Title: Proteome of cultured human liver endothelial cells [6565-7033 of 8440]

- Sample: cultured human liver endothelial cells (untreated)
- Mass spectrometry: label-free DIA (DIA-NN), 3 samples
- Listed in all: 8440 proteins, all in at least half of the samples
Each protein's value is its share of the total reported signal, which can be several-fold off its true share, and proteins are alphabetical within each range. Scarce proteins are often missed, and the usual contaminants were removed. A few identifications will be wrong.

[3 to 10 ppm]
- ABCG1
- ABHD4
- ABL2
- ACAD11
- ACOX2
- ACTN2
- ACTR5
- ACTR6
- ADAT3
- AFG1L
- AFTPH
- AIRIM
- AKAP11
- AKTIP
- ALDH5A1
- ALG14
- ALKBH1
- ALKBH3
- ALKBH7
- AMZ2
- ANGPT1
- ANK3
- ANKRD27
- ANLN
- AP3S2
- APBB1
- APOBEC3F
- ARG2
- ARHGAP22
- ARHGAP25
- ARHGEF40
- ARL14EP
- ARL5B
- ARMCX6
- ARRB2
- ARSD
- ASB3
- ASB6
- ASF1B
- ASXL2
- ATF2
- ATF6B
- ATG2A
- ATP7A
- ATR
- AXL
- B9D1
- B9D2
- BAZ2A
- BCL2L2
- BMP2
- BNIP3
- BRPF1
- BTBD9
- BTN3A3
- BUD23
- C18orf21
- C1GALT1C1
- C1orf122
- C1orf216
- C1QTNF3
- C3orf38
- C7orf25
- CADM1
- CADM3
- CADPS2
- CARD10
- CARD11
- CARNMT1
- CASP9
- CASTOR1
- CASTOR2
- CBX6
- CCDC102A
- CCDC12
- CCDC186
- CCDC40
- CCDC85B
- CCDC85C
- CCDC97
- CCL14
- CD200
- CDAN1
- CDK13
- CDK5RAP1
- CDYL2
- CENPE
- CEP192
- CEP97
- CHCHD5
- CHEK2
- CIT
- CKB
- CKS1B
- CLSTN1
- CNOT8
- COL11A1
- COQ3
- COQ5
- COQ8A
- CPNE7
- CPNE8
- CYGB
- DAXX
- DCAF11
- DDX60L
- DENND4A
- DENND4B
- DENND5A
- DGAT1
- DGCR8
- DGKQ
- DGUOK
- DHRS13
- DHX32
- DLEC1
- DLGAP5
- DMAC2
- DMD
- DMWD
- DNAJC30
- DNMT3A
- DOP1B
- DPH7
- DYNC2H1
- EAF1
- EBAG9
- EEF1AKMT1
- EEIG1
- EGFR
- EP300
- EPB41L4A
- EPDR1
- EPHB1
- ERAP2
- ERO1B
- EVI5L
- EVL
- EXT1
- FAM174A
- FAM76B
- FAM83G
- FAM8A1
- FARP2
- FAT1
- FBXL12
- FBXO28
- FBXO45
- FBXW8
- FERRY3
- FHIP1B
- FUNDC1
- FYB1
- GAB2
- GABARAP/GABARAPL2/GABARAPL1
- GABBR2
- GAS6
- GDPD1
- GGACT
- GIMAP6
- GLI3
- GPAT3
- GPATCH2
- GPR176
- GPRIN1
- GPS2
- GRB14
- GTF2H5
- HABP2
- HDAC8
- HELZ2
- HERC3
- HERPUD1
- HGFAC
- HIRIP3
- HLCS
- HMG20B
- HMGN4
- HNMT
- HOXD8
- HPDL
- HUS1
- ID3
- IFITM2
- IFNGR1
- IFT56
- IFT70A/IFT70B
- IGF2BP1
- IGFBP5
- IL1RAP
- IL1RL1
- IL4I1
- ILRUN
- INPP5A
- IQSEC2/IQSEC1
- JOSD2
- KALRN
- KCT2
- KDELR2
- KDM3A
- KIAA0513
- KIF11
- KIF23
- KIT
- KLHDC3
- KLHL11
- KPTN
- KRTDAP
- LARP1B
- LATS2
- LGALSL
- LPIN2
- LRCH2
- LRMDA
- LRR1
- LRRC8E
- LY75
- MADD
- MAF1
- MALT1
- MAP2K7
- MAPKAP1
- MAPKAPK3
- MAPKBP1
- MARCHF3
- MAST3
- MDC1
- MDFIC
- MED19
- MED4
- MED9
- MEDAG
- MEST
- METTL15
- METTL2B/METTL2A
- MFSD8
- MGA
- MIB1
- MIEF1
- MINDY1
- MOB3A
- MREG
- MRPL52
- MTHFSD
- MTSS2
- MTURN
- NAB2
- NANP
- NBR1
- NCOA4
- NEDD9
- NEIL1
- NEK3
- NEMP1
- NFATC3
- NFIA
- NFX1
- NHSL3
- NIBAN1
- NKAP
- NLRP1
- NOL8
- NOPCHAP1
- NPDC1
- NPRL3
- NR2C2
- NR2C2AP
- NR3C1
- NSMAF
- NSMCE3
- NSMCE4A
- NUDT15
- NUDT8
- OBI1
- ODF2
- ORC2
- ORC4
- ORC5
- ORMDL3
- PAN2
- PANK2
- PANX1
- PARL
- PBX3
- PCBP4
- PCNX3
- PDCD1LG2
- PDK1
- PDSS2
- PECR
- PEG10
- PGAP1
- PGAP4
- PI4K2B
- PIAS4
- PICK1
- PIGN
- PIGU
- PITPNM1
- PJA1
- PJA2
- PKIA
- PLXNA1
- PLXNB1
- PMS2
- PNPLA4
- POLG
- POLR3K
- POLRMT
- POP5
- POU2F1
- PPP1R3D
- PRKCE
- PRKRIP1
- PRPF18
- PRR12
- PRR14L
- PSEN1
- PTAR1
- PTER
- PTPRJ
- PUS3
- PUS7L
- R3HDM1
- RAB3IP
- RAD1
- RAPGEF6
- RASSF8
- RBMX2
- RBPJ
- RC3H1
- REEP6
- RELB
- RERE
- RGL1
- RIC8B
- RIOK1
- RLF
- RNASE1
- RNF13
- RNF138
- RNF146
- RNF169
- RNF41
- RPAIN
- RPAP2
- RPS6KC1
- RSBN1
- RUNDC1
- S1PR3
- SAP30L
- SARAF
- SCARA3
- SELENOW
- SENP6
- SEPSECS
- SERPINE2
- SGPP1
- SIMC1
- SIPA1L1
- SLBP
- SLC12A6
- SLC18B1
- SLC1A1
- SLC25A16
- SLC29A3
- SLC30A5
- SLC39A3
- SLC41A3
- SLC46A3
- SLC4A10
- SLC67A1
- SLC7A6OS
- SLFN13/SLFN11
- SMC5
- SMC6
- SMG6
- SMIM8
- SMURF1
- SMYD2
- SNX14
- SNX25
- SNX30
- SP1
- SPATA33
- SPC25
- SPHK2
- SPINDOC
- SPRY4
- SPRYD3
- SRD5A3
- STRIP2
- STXBP4
- SUZ12
- SYNC
- SZT2
- TAF12
- TAF6
- TAF9B
- TARBP1
- TASP1
- TBC1D9
- TDP2
- TGIF1
- THEMIS2
- TIMM10B
- TK1
- TLN2
- TMCO4
- TMEM168
- TMEM175
- TMEM185B
- TMEM223
- TMEM39B
- TMTC4
- TNRC6A
- TOP3B
- TPX2
- TRAF3
- TRAPPC14
- TRIM44
- TRIM46
- TRIT1
- TRPV4
- TSC1
- TSTD1
- TSTD2
- TTPAL
- TULP3
- TXNDC11
- UBASH3A
- UBE2J2
- UBE2T
- UBN1
- UBR3
- UIMC1
- ULK1
- UNC93B1
- USF2
- USHBP1
- USP33
- VLDLR
- VPS13D
- VPS54
- WDR19
- WDR20
- WDR73
- WSCD1
- WWC2
- XPA
- YAF2
- YOD1
- ZBTB2
- ZBTB21
- ZC3H10
- ZC3H12C
- ZCCHC9
- ZDHHC12
- ZER1
- ZFYVE27
- ZMYM2
- ZNF316
- ZNF451
- ZNF521
- ZNF574
- ZNF593
- ZNG1F/ZNG1A
- ZNHIT6
- ZYG11B